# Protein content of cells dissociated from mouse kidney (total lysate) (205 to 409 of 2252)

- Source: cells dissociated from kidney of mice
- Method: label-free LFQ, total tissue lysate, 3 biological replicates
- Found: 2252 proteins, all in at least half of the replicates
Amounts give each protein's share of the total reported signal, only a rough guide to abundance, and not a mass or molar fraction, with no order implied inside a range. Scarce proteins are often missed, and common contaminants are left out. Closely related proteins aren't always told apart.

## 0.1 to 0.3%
gene	protein name
Ak3	GTP:AMP phosphotransferase AK3, mitochondrial
Cryz	Quinone oxidoreductase
Dbi	Acyl-CoA-binding protein
Dbt	Lipoamide acyltransferase component of branched-chain alpha-keto acid dehydrogenase complex, mitochondrial
Fmo1	Flavin-containing monooxygenase 1
Hsp90ab1	Heat shock protein HSP 90-beta
Lactb2	Endoribonuclease LACTB2
Ndufb7	NADH dehydrogenase [ubiquinone] 1 beta subcomplex subunit 7
Slc3a2	Amino acid transporter heavy chain SLC3A2
Slc4a4	Electrogenic sodium bicarbonate cotransporter 1
Sod1	Superoxide dismutase [Cu-Zn]
Sord	Sorbitol dehydrogenase
Tst	Thiosulfate sulfurtransferase
Tubb4b	Tubulin beta-4B chain
Ugt1a2	UDP-glucuronosyltransferase 1-2
Vdac3	Non-selective voltage-gated ion channel VDAC3

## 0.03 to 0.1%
gene	protein
Abcg2	Broad substrate specificity ATP-binding cassette transporter ABCG2
Abhd14b	Putative protein-lysine deacylase ABHD14B
Acaa1a	3-ketoacyl-CoA thiolase A, peroxisomal
Acad8	Isobutyryl-CoA dehydrogenase, mitochondrial
Ace	Angiotensin-converting enzyme
Aco1	Cytoplasmic aconitate hydratase
Acot13	Acyl-coenzyme A thioesterase 13
Acot9/Acot10	Acyl-coenzyme A thioesterase 9, mitochondrial
Acox2	Peroxisomal acyl-coenzyme A oxidase 2
Acsf2	Medium-chain acyl-CoA ligase ACSF2, mitochondrial
Acsf3	Malonate--CoA ligase ACSF3, mitochondrial
Acsm5	Acyl-coenzyme A synthetase ACSM5, mitochondrial
Actc1	Actin, alpha cardiac muscle 1
Actn4	Alpha-actinin-4
Afg3l2	Mitochondrial inner membrane m-AAA protease component AFG3L2
Ahcy	Adenosylhomocysteinase
Akr1c21	Aldo-keto reductase family 1 member C21
Alb	Albumin
Aldh1l1	Cytosolic 10-formyltetrahydrofolate dehydrogenase
Aldh3a2	Aldehyde dehydrogenase family 3 member A2
Aldh5a1	Succinate-semialdehyde dehydrogenase, mitochondrial
Aldh8a1	2-aminomuconic semialdehyde dehydrogenase
Aldoa	Fructose-bisphosphate aldolase A
Amacr	Alpha-methylacyl-CoA racemase
Apmap	Adipocyte plasma membrane-associated protein
Asl	Argininosuccinate lyase
Atp2a2	Sarcoplasmic/endoplasmic reticulum calcium ATPase 2
Atp5f1e	ATP synthase F(1) complex subunit epsilon, mitochondrial
Atp5me	ATP synthase F(0) complex subunit e, mitochondrial
Atp5mk	ATP synthase F(0) complex subunit k, mitochondrial
Atp6v1a	V-type proton ATPase catalytic subunit A
Atp6v1b2	V-type proton ATPase subunit B, brain isoform
Atp6v1e1	V-type proton ATPase subunit E 1
Auh	Methylglutaconyl-CoA hydratase, mitochondrial
Bckdha	2-oxoisovalerate dehydrogenase subunit alpha, mitochondrial
Bckdhb	2-oxoisovalerate dehydrogenase subunit beta, mitochondrial
Bpnt1	3'(2'),5'-bisphosphate nucleotidase 1
C1qbp	Complement component 1 Q subcomponent-binding protein, mitochondrial
Ca2	Carbonic anhydrase 2
Canx	Calnexin
Cbr1	Carbonyl reductase [NADPH] 1
Ces1f	Carboxylesterase 1F
Ces2c	Acylcarnitine hydrolase
Chchd3	MICOS complex subunit Mic19
Ckmt1	Creatine kinase U-type, mitochondrial
Cltc	Clathrin heavy chain 1
Clybl	Citramalyl-CoA lyase, mitochondrial
Coq9	Ubiquinone biosynthesis protein COQ9, mitochondrial
Cox6c	Cytochrome c oxidase subunit 6C
Cox7a2	Cytochrome c oxidase subunit 7A2, mitochondrial
Cpt1a	Carnitine O-palmitoyltransferase 1, liver isoform
Crat	Carnitine O-acetyltransferase
Cryl1	Lambda-crystallin homolog
Cs	Citrate synthase, mitochondrial
Cyb5b	Cytochrome b5 type B
Cycs	Cytochrome c, somatic
Cyp2d26	Cytochrome P450 2D26
Ddost	Dolichyl-diphosphooligosaccharide--protein glycosyltransferase 48 kDa subunit
Ddt	D-dopachrome decarboxylase
Dglucy	D-glutamate cyclase, mitochondrial
Dhrs4	Dehydrogenase/reductase SDR family member 4
Dpp4	Dipeptidyl peptidase 4
Ech1	Delta(3,5)-Delta(2,4)-dienoyl-CoA isomerase, mitochondrial
Echdc2	Enoyl-CoA hydratase domain-containing protein 2, mitochondrial
Eef1a1	Elongation factor 1-alpha 1
Eef2	Elongation factor 2
Enpep	Glutamyl aminopeptidase
Ephx2	Bifunctional epoxide hydrolase 2
Erlin2	Erlin-2
Esd	S-formylglutathione hydrolase
Ezr	Ezrin
Fah	Fumarylacetoacetase
Fahd1	Oxaloacetate tautomerase FAHD1, mitochondrial
Fahd2a	Oxaloacetate tautomerase Fahd2a, mitochondrial
Fxyd2	Sodium/potassium-transporting ATPase subunit gamma
Ganab	Neutral alpha-glucosidase AB
Gcat	2-amino-3-ketobutyrate coenzyme A ligase, mitochondrial
Gdi2	Rab GDP dissociation inhibitor beta
Gfm1	Elongation factor G, mitochondrial
Gk	Glycerol kinase
Gldc	Glycine dehydrogenase (decarboxylating), mitochondrial
Glod4	Glyoxalase domain-containing protein 4
Gnai2	Guanine nucleotide-binding protein G(i) subunit alpha-2
Gnb1	Guanine nucleotide-binding protein G(I)/G(S)/G(T) subunit beta-1
Gpd1	Glycerol-3-phosphate dehydrogenase [NAD(+)], cytoplasmic
Gpi	Glucose-6-phosphate isomerase
Grhpr	Glyoxylate reductase/hydroxypyruvate reductase
Gsr	Glutathione reductase, mitochondrial
Gstk1	Glutathione S-transferase kappa 1
Gstm1	Glutathione S-transferase Mu 1
Gstz1	Maleylacetoacetate isomerase
Hgd	Homogentisate 1,2-dioxygenase
Hibch	3-hydroxyisobutyryl-CoA hydrolase, mitochondrial
Hk1	Hexokinase-1
Hoga1	4-hydroxy-2-oxoglutarate aldolase, mitochondrial
Hsd17b4	Peroxisomal multifunctional enzyme type 2
Hsdl2	Hydroxysteroid dehydrogenase-like protein 2
Itgb1	Integrin beta-1
Kmo	Kynurenine 3-monooxygenase
L2hgdh	L-2-hydroxyglutarate dehydrogenase, mitochondrial
Ldha	L-lactate dehydrogenase A chain
Letm1	Mitochondrial proton/calcium exchanger protein
Lrpap1	Alpha-2-macroglobulin receptor-associated protein
Lyplal1	Lysophospholipase-like protein 1
Mecr	Enoyl-[acyl-carrier-protein] reductase, mitochondrial
Mgst3	Glutathione S-transferase 3, mitochondrial
Mif	Macrophage migration inhibitory factor
Mpp1	55 kDa erythrocyte membrane protein
Mpst	3-mercaptopyruvate sulfurtransferase
Msn	Moesin
Msra	Mitochondrial peptide methionine sulfoxide reductase
Mtch2	Mitochondrial carrier homolog 2
Mtco1	Cytochrome c oxidase subunit 1
Nadk2	NAD kinase 2, mitochondrial
Naxd	ATP-dependent (S)-NAD(P)H-hydrate dehydratase
Naxe	NAD(P)H-hydrate epimerase
Nceh1	Neutral cholesterol ester hydrolase 1
Ndrg1	Protein NDRG1
Ndufa11	NADH dehydrogenase [ubiquinone] 1 alpha subcomplex subunit 11
Ndufa2	NADH dehydrogenase [ubiquinone] 1 alpha subcomplex subunit 2
Ndufa7	NADH dehydrogenase [ubiquinone] 1 alpha subcomplex subunit 7
Ndufab1	Acyl carrier protein, mitochondrial
Ndufb10	NADH dehydrogenase [ubiquinone] 1 beta subcomplex subunit 10
Ndufb4	NADH dehydrogenase [ubiquinone] 1 beta subcomplex subunit 4
Ndufb5	NADH dehydrogenase [ubiquinone] 1 beta subcomplex subunit 5, mitochondrial
Ndufb8	NADH dehydrogenase [ubiquinone] 1 beta subcomplex subunit 8, mitochondrial
Ndufc2	NADH dehydrogenase [ubiquinone] 1 subunit C2
Ndufs4	NADH dehydrogenase [ubiquinone] iron-sulfur protein 4, mitochondrial
Ndufs5	NADH dehydrogenase [ubiquinone] iron-sulfur protein 5
Ndufs6	NADH dehydrogenase [ubiquinone] iron-sulfur protein 6, mitochondrial
Ndufs7	NADH dehydrogenase [ubiquinone] iron-sulfur protein 7, mitochondrial
Ndufs8	NADH dehydrogenase [ubiquinone] iron-sulfur protein 8, mitochondrial
Nfs1	Cysteine desulfurase
Nipsnap2	Protein NipSnap homolog 2
Nit1	Deaminated glutathione amidase
Nit2	Omega-amidase NIT2
Nme2	Nucleoside diphosphate kinase B
Opa1	Dynamin-like GTPase OPA1, mitochondrial
Pah	Phenylalanine-4-hydroxylase
Park7	Parkinson disease protein 7 homolog
Pck1	Phosphoenolpyruvate carboxykinase, cytosolic [GTP]
Pdhx	Pyruvate dehydrogenase protein X component, mitochondrial
Pdia4	Protein disulfide-isomerase A4
Pdk2	[Pyruvate dehydrogenase (acetyl-transferring)] kinase isozyme 2, mitochondrial
Pecr	Peroxisomal trans-2-enoyl-CoA reductase
Pgam1	Phosphoglycerate mutase 1
Pipox	Peroxisomal sarcosine oxidase
Pitrm1	Presequence protease, mitochondrial
Pkm	Pyruvate kinase PKM
Por	NADPH--cytochrome P450 reductase
Ppif	Peptidyl-prolyl cis-trans isomerase F, mitochondrial
Prdx1	Peroxiredoxin-1
Psap	Prosaposin
Pter	N-acetyltaurine hydrolase
Ptges2	Prostaglandin E synthase 2
Q91V76	Ester hydrolase C11orf54 homolog
Rab11b/Rab11a	Ras-related protein Rab-11B
Rab14	Ras-related protein Rab-14
Rdh16/Rdh7	Retinol dehydrogenase 16
Rpn1	Dolichyl-diphosphooligosaccharide--protein glycosyltransferase subunit 1
Rpn2	Dolichyl-diphosphooligosaccharide--protein glycosyltransferase subunit 2
Rps27a/Ubb/Ubc	Ubiquitin-ribosomal protein eS31 fusion protein
Scp2	Sterol carrier protein 2
Sdhc	Succinate dehydrogenase cytochrome b560 subunit, mitochondrial
Sfxn1	Sideroflexin-1
Slc13a3	Na(+)/dicarboxylate cotransporter 3
Slc22a12	Solute carrier family 22 member 12
Slc22a8	Organic anion transporter 3
Slc23a1	Solute carrier family 23 member 1
Slc25a1	Tricarboxylate transport protein, mitochondrial
Slc25a15	Mitochondrial ornithine transporter 1
Slc25a20	Mitochondrial carnitine/acylcarnitine carrier protein
Slc3a1	Amino acid transporter heavy chain SLC3A1
Slc4a1	Band 3 anion transport protein
Sugct	Succinyl-CoA:glutarate CoA-transferase
Sult1d1	Sulfotransferase 1 family member D1
Suox	Sulfite oxidase, mitochondrial
Susd2	Sushi domain-containing protein 2
Timm8a1	Mitochondrial import inner membrane translocase subunit Tim8 A
Tkfc	Triokinase/FMN cyclase
Tkt	Transketolase
Tmem256	Transmembrane protein 256
Tuba1b	Tubulin alpha-1B chain
Umod	Uromodulin
Uqcr10	Cytochrome b-c1 complex subunit 9
Vcp	Transitional endoplasmic reticulum ATPase
Vil1	Villin-1
Xpnpep1	Xaa-Pro aminopeptidase 1
Ywhae	14-3-3 protein epsilon